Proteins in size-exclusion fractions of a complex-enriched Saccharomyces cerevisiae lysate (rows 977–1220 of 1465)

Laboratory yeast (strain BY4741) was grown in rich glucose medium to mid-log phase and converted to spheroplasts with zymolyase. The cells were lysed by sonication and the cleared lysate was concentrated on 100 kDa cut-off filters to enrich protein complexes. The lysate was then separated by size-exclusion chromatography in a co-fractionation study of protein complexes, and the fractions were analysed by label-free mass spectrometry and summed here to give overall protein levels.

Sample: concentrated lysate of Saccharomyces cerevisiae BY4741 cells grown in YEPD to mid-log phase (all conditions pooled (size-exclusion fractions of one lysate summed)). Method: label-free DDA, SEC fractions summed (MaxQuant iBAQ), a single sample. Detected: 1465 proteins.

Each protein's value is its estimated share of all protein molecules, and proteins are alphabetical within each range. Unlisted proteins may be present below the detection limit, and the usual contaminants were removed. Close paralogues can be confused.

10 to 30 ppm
* AAT2, Aspartate aminotransferase, cytoplasmic
* ABF1, ARS-binding factor 1
* ACO2, Homocitrate dehydratase, mitochondrial
* ADE13, Adenylosuccinate lyase
* APL5, AP-3 complex subunit delta
* ARC40, Actin-related protein 2/3 complex subunit 1
* ATP3, ATP synthase subunit gamma, mitochondrial
* ATP4, ATP synthase subunit 4, mitochondrial
* ATP5, ATP synthase subunit 5, mitochondrial
* AVT7, Vacuolar amino acid transporter 7
* BCP1, Protein BCP1
* BLM10, Proteasome activator BLM10
* BUD17, Putative pyridoxal kinase BUD17
* CCC1, Protein CCC1
* CDC31, Cell division control protein 31
* CDC53, Cell division control protein 53
* CEG1, mRNA-capping enzyme subunit alpha
* CHA1, Catabolic L-serine/threonine dehydratase
* CIT1, Citrate synthase, mitochondrial
* CKA2, Casein kinase II subunit alpha'
* CKS1, Cyclin-dependent kinases regulatory subunit
* COY1, Protein CASP
* CUE5, Ubiquitin-binding protein CUE5
* DHR2, Probable ATP-dependent RNA helicase DHR2
* DJP1, DnaJ-like protein 1
* DUR1,2, Urea amidolyase
* EAP1, Protein EAP1
* ECM33, Cell wall protein ECM33
* EDC3, Enhancer of mRNA-decapping protein 3
* EMC2, ER membrane protein complex subunit 2
* ENT5, Epsin-5
* ERV46, ER-derived vesicles protein ERV46
* ESC1, Silent chromatin protein ESC1
* ESF2, Pre-rRNA-processing protein ESF2
* FAP7, Adenylate kinase isoenzyme 6 homolog FAP7
* FET5, Iron transport multicopper oxidase FET5
* FOL1, Folic acid synthesis protein FOL1
* FRA1, Putative Xaa-Pro aminopeptidase FRA1
* FSH1, Family of serine hydrolases 1
* FSH3, Family of serine hydrolases 3
* FTR1, Plasma membrane iron permease
* GAD1, Glutamate decarboxylase
* GAS3, Probable 1,3-beta-glucanosyltransferase GAS3
* GCD10, tRNA (adenine(58)-N(1))-methyltransferase non-catalytic subunit TRM6
* GCD14, tRNA (adenine(58)-N(1))-methyltransferase catalytic subunit TRM61
* GCD7, Translation initiation factor eIF2B subunit beta
* GCV2, Glycine dehydrogenase (decarboxylating), mitochondrial
* GGC1, Mitochondrial GTP/GDP carrier protein 1
* GNP1, High-affinity glutamine permease
* GPA1, Guanine nucleotide-binding protein alpha-1 subunit
* GPI16, GPI transamidase component GPI16
* HXT2, High-affinity glucose transporter HXT2
* ILV1, Threonine dehydratase, mitochondrial
* IML2, Inclusion body clearance protein IML2
* JIP5, WD repeat-containing protein JIP5
* KRE6, Beta-glucan synthesis-associated protein KRE6
* KTI12, Protein KTI12
* LIP2, Octanoyltransferase, mitochondrial
* LSM1, LSM1-LSM7 complex subunit LSM1
* LTE1, Guanine nucleotide exchange factor LTE1
* LYS21, Homocitrate synthase, mitochondrial
* MAK21, Ribosome biogenesis protein MAK21
* MET22, 3'(2'),5'-bisphosphate nucleotidase
* MSC7, Putative aldehyde dehydrogenase-like protein YHR039C
* MYO3, Myosin-3
* NAN1, NET1-associated nuclear protein 1
* NCL1, Multisite-specific tRNA:(cytosine-C(5))-methyltransferase
* NCP1, NADPH--cytochrome P450 reductase
* NIF3, NGG1-interacting factor 3
* NIT3, Omega-amidase NIT3
* NOP14, Nucleolar complex protein 14
* NOP9, Nucleolar protein 9
* NSA1, Ribosome biogenesis protein NSA1
* NTH1, Cytosolic neutral trehalase
* NUG1, Nuclear GTP-binding protein NUG1
* NUP145, Nucleoporin NUP145
* NUP84, Nucleoporin NUP84
* NUT1, Mediator of RNA polymerase II transcription subunit 5
* OTU2, OTU domain-containing protein 2
* PAF1, RNA polymerase II-associated protein 1
* PAN3, PAN2-PAN3 deadenylation complex subunit PAN3
* PBP1, PAB1-binding protein 1
* PHB2, Prohibitin-2
* PHO12/PHO11, Acid phosphatase PHO12
* PIM1, Lon protease homolog, mitochondrial
* PLP1, Phosducin-like protein 1
* POL2, DNA polymerase epsilon catalytic subunit A
* POL32, DNA polymerase delta subunit 3
* PRE10, Probable proteasome subunit alpha type-7
* PRE6, Proteasome subunit alpha type-4
* PRS2, Ribose-phosphate pyrophosphokinase 2
* PTC5, [Pyruvate dehydrogenase [acetyl-transferring]]-phosphatase 1, mitochondrial
* PTC7, Protein phosphatase 2C homolog 7, mitochondrial
* REH1, Cytoplasmic 60S subunit biogenesis factor REH1
* RFA2, Replication factor A protein 2
* RHO2, GTP-binding protein RHO2
* RHO3, GTP-binding protein RHO3
* RIO1, Serine/threonine-protein kinase RIO1
* RIX1, Pre-rRNA-processing protein RIX1
* RLF2, Chromatin assembly factor 1 subunit A
* RNH201, Ribonuclease H2 subunit A
* RPC31, DNA-directed RNA polymerase III subunit RPC7
* RPC37, DNA-directed RNA polymerase III subunit RPC5
* RPC82, DNA-directed RNA polymerase III subunit RPC3
* RRP36, rRNA biogenesis protein RRP36
* RSC4, Chromatin structure-remodeling complex subunit RSC4
* RSC6, Chromatin structure-remodeling complex protein RSC6
* SCJ1, DnaJ-related protein SCJ1
* SCP1, Transgelin
* SEC7, ADP-ribosylation factor guanine nucleotide-exchange factor SEC7
* SEH1, Nucleoporin SEH1
* SLC1, 1-acyl-sn-glycerol-3-phosphate acyltransferase
* SLK19, Kinetochore protein SLK19
* SNQ2, Protein SNQ2
* SSH1, Sec sixty-one protein homolog
* SSO1, Protein SSO1
* STV1, V-type proton ATPase subunit a, Golgi isoform
* SUB1, RNA polymerase II transcriptional coactivator SUB1
* SWP82, SWI/SNF global transcription activator complex subunit SWP82
* TAF10, SAGA complex/transcription factor TFIID complex subunit TAF10
* TAF5, SAGA complex/transcription factor TFIID complex subunit TAF5
* TAT1, Valine/tyrosine/tryptophan amino-acid permease 1
* TBF1, Protein TBF1
* TCB1, Tricalbin-1
* TDA10, Probable ATP-dependent kinase TDA10
* TDH1, Glyceraldehyde-3-phosphate dehydrogenase 1
* TEX1, Protein TEX1
* TIF4632, Eukaryotic initiation factor 4F subunit p130
* TRX2, Thioredoxin-2
* TSC10, 3-ketodihydrosphingosine reductase TSC10
* TSC13, Very-long-chain enoyl-CoA reductase
* UBP2, Ubiquitin carboxyl-terminal hydrolase 2
* UBX7, UBX domain-containing protein 7
* URB1, Nucleolar pre-ribosomal-associated protein 1
* USO1, Intracellular protein transport protein USO1
* UTP6, U3 small nucleolar RNA-associated protein 6
* VIP1, Inositol hexakisphosphate and diphosphoinositol-pentakisphosphate kinase
* VPS27, Vacuolar protein sorting-associated protein 27
* YBR053C, Uncharacterized protein YBR053C
* YCK2, Casein kinase I homolog 2
* YDR391C, Uncharacterized protein YDR391C
* YET1, Endoplasmic reticulum transmembrane protein 1
* YGR130C, Uncharacterized protein YGR130C
* YHM2, Citrate/oxoglutarate carrier protein
* YIM1, Protein YIM1
* YIP3, Prenylated Rab acceptor 1
* YKR070W, Mitochondrial hydrolase YKR070W
* YLR108C, BTB/POZ domain-containing protein YLR108C
* YME1, Mitochondrial inner membrane i-AAA protease supercomplex subunit YME1
* YPK1, Serine/threonine-protein kinase YPK1

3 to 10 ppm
* AIM14, Probable metalloreductase AIM14
* AKR1, Palmitoyltransferase AKR1
* ALG9, Alpha-1,2-mannosyltransferase ALG9
* ARO1, Pentafunctional AROM polypeptide
* ASG1, Activator of stress genes 1
* AYR1, NADPH-dependent 1-acyldihydroxyacetone phosphate reductase
* BFR2, Protein BFR2
* BMH2, Protein BMH2
* BUD23, 18S rRNA (guanine(1575)-N(7))-methyltransferase
* CDC55, Protein phosphatase PP2A regulatory subunit B
* CHD1, Chromo domain-containing protein 1
* CHS5, Chitin biosynthesis protein CHS5
* CKA1, Casein kinase II subunit alpha
* CMP2, Serine/threonine-protein phosphatase 2B catalytic subunit A2
* CTR1, Copper transport protein CTR1
* DAD3, DASH complex subunit DAD3
* DBP7, ATP-dependent RNA helicase DBP7
* DEG1, tRNA pseudouridine(38/39) synthase
* DLD3, D-2-hydroxyglutarate--pyruvate transhydrogenase DLD3
* DNF1, Phospholipid-transporting ATPase DNF1
* DNF2, Phospholipid-transporting ATPase DNF2
* DSC3, DSC E3 ubiquitin ligase complex subunit 3
* DUS3, tRNA-dihydrouridine(47) synthase [NAD(P)(+)]
* ERJ5, ER-localized J domain-containing protein 5
* FAL1, ATP-dependent RNA helicase FAL1
* FCP1, RNA polymerase II subunit A C-terminal domain phosphatase
* FET3, Iron transport multicopper oxidase FET3
* FMP42, Protein FMP42
* GPH1, Glycogen phosphorylase
* HEH2, Inner nuclear membrane protein HEH2
* HEM2, Delta-aminolevulinic acid dehydratase
* HOG1, Mitogen-activated protein kinase HOG1
* ILV6, Acetolactate synthase small subunit, mitochondrial
* IMH1, Golgin IMH1
* LEM3, Phospholipid-transporting ATPase accessory subunit LEM3
* LEO1, RNA polymerase-associated protein LEO1
* MEH1, Protein MEH1
* MIS1, C-1-tetrahydrofolate synthase, mitochondrial
* MNN9, Mannan polymerase complexes subunit MNN9
* MRN1, RNA-binding protein MRN1
* MSL5, Branchpoint-bridging protein
* MSS51, Protein MSS51, mitochondrial
* NET1, Nucleolar protein NET1
* NGG1, SAGA complex subunit NGG1
* NMA1, Nicotinamide/nicotinic acid mononucleotide adenylyltransferase 1
* NOC4, Nucleolar complex protein 4
* OCH1, Initiation-specific alpha-1,6-mannosyltransferase
* PAC10, Prefoldin subunit 3
* PDR12, ATP-dependent permease PDR12
* PDR15, ATP-dependent permease PDR15
* PEX19, Peroxisomal membrane protein import receptor PEX19
* PGA3, Plasma membrane-associated coenzyme Q6 reductase PGA3
* PMT6, Dolichyl-phosphate-mannose--protein mannosyltransferase 6
* PRE5, Proteasome subunit alpha type-6
* PRE7, Proteasome subunit beta type-6
* PRI1, DNA primase small subunit
* RFC1, Replication factor C subunit 1
* RFC5, Replication factor C subunit 5
* RIX7, Ribosome biogenesis ATPase RIX7
* RKI1, Ribose-5-phosphate isomerase
* RKR1, E3 ubiquitin-protein ligase listerin
* RPA34, DNA-directed RNA polymerase I subunit RPA34
* RSC2, Chromatin structure-remodeling complex subunit RSC2
* RTT102, Regulator of Ty1 transposition protein 102
* RXT2, Transcriptional regulatory protein RXT2
* SEY1, Protein SEY1
* SGT1, Protein SGT1
* SGV1, Serine/threonine-protein kinase BUR1
* SMI1, Cell wall assembly regulator SMI1
* SNL1, HSP70 co-chaperone SNL1
* SSE2, Heat shock protein homolog SSE2
* STT3, Dolichyl-diphosphooligosaccharide--protein glycosyltransferase subunit STT3
* SXM1, Importin beta SMX1
* TED1, Protein TED1
* TOM1, E3 ubiquitin-protein ligase TOM1
* TPS3, Trehalose synthase complex regulatory subunit TPS3
* TRS31, Trafficking protein particle complex subunit 31
* TRS33, Trafficking protein particle complex subunit 33
* TSR4, 20S rRNA accumulation protein 4
* UBP12, Ubiquitin carboxyl-terminal hydrolase 12
* UBP3, Ubiquitin carboxyl-terminal hydrolase 3
* UTP15, U3 small nucleolar RNA-associated protein 15
* UTP20, U3 small nucleolar RNA-associated protein 20
* UTP9, U3 small nucleolar RNA-associated protein 9
* VMA22, Vacuolar ATPase assembly protein VMA22
* VPS13, Intermembrane lipid transfer protein VPS13
* YCR016W, Uncharacterized protein YCR016W
* YCR043C, Uncharacterized protein YCR043C
* YGR266W, Uncharacterized protein YGR266W
* YJL055W, LOG family protein YJL055W
* YJR096W, Uncharacterized oxidoreductase YJR096W
* YLR287C, Uncharacterized protein YLR287C
* YPT6, GTP-binding protein YPT6
* YRB2, Ran-specific GTPase-activating protein 2